**Arabidopsis thaliana NADP-ME4 (NADP-dependent malic enzyme 4, chloroplastic)**

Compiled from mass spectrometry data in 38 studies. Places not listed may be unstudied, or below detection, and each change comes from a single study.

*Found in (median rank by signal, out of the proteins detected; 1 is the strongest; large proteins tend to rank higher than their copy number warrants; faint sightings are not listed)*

  embryo | no. 290 of 1900 (1 study)
  cell suspension culture | no. 1000 of 4800 (1 study)
  root | no. 1200 of 5700 (6 studies, 500 to 2700)
  whole plant | no. 1300 of 4900 (3 studies, 980 to 6300)
  seed | no. 2200 of 7800 (1 study)
  shoot | no. 2000 of 5200 (4 studies, 1100 to 2800)
  seedling | no. 1900 of 4300 (15 studies, middle half 1200 to 2400)
  seedling (Arabidopsis thaliana with Actinacidiphila cocklensis) | no. 1500 of 2400 (1 study)
  seedling (Arabidopsis thaliana with Actinacidiphila bryophytorum) | no. 1600 of 2400 (1 study)
  rosette | no. 2100 of 4000 (2 studies, 1100 to 3100)
  leaf | no. 2200 of 3200 (2 studies, 1800 to 2500)
  leaf epidermis (Arabidopsis thaliana with Fusarium graminearum) | no. 2300 of 3600 (1 study)
  cultured cells | no. 2400 of 3500 (3 studies, 1600 to 2800)

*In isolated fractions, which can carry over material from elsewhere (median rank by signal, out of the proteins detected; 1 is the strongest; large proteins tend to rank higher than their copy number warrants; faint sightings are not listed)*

  cell suspension culture, soluble fraction | no. 1100 of 6000 (1 study)
  hypocotyl, cytosol | no. 850 of 2900 (1 study)
  inflorescence, nuclei-enriched extract | no. 900 of 3200 (1 study)

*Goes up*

  roots of 14-day-old Arabidopsis thaliana seedlings grown on MS Gelzan plates | proUBQ10::sfGFP-MfnG (OMY-producing) vs wild type | 1.7-fold (n=3)
  6-day-old Arabidopsis thaliana Col-0 seedlings | lincomycin vs untreated, in Col-0 | 2.3-fold (n=3)
  shoots of 14-day-old Arabidopsis thaliana seedlings grown on MS Gelzan plates | proUBQ10::sfGFP-MfnG (OMY-producing) vs wild type | 1.6-fold (n=3)

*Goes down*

  Arabidopsis thaliana plants | carbon starvation vs control with carbon, in atg7 knockout | 1.6-fold (n=4)
  Arabidopsis thaliana plants | carbon starvation vs control with carbon, in atg8 nine-gene mutant | 1.7-fold (n=4)

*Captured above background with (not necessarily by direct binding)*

  streptavidin pull-downs of mitochondria from Arabidopsis thaliana root cell cultures | MTF BirA mitochondrial pull-down vs wild-type control pull-down | 3.1-fold (n=3)
  mRACE affinity purifications from Arabidopsis thaliana root cultures | mRACE pull-down of MTF-labelled mitochondria vs wild-type negative control, root cultures | 5.1-fold (n=3)